**PF3D7_0602400 (Elongation factor G), Plasmodium falciparum**

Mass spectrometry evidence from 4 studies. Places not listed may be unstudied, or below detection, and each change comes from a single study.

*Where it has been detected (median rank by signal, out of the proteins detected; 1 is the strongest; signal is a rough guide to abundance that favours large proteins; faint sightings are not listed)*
- asexual blood stage (Plasmodium falciparum with Homo sapiens)  no. 1200 of 5900 (1 study)
- cultured cells (Plasmodium falciparum with Homo sapiens)  no. 1200 of 2600 (1 study)
- cultured cells  no. 1800 of 3500 (1 study)
- gametocytes  no. 2800 of 4300 (1 study)